## Solanum lycopersicum A0A3Q7GM08 (aldehyde dehydrogenase (NAD(+)))

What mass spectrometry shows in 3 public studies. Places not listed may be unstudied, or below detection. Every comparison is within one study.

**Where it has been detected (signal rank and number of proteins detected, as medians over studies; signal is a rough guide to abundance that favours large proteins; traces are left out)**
leaf	rank 180 of 2100 (1 study)
stamen	rank 200 of 2100 (1 study)

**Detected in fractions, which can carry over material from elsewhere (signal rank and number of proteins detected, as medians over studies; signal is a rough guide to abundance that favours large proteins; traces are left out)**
phloem exudate	rank 510 of 1900 (1 study)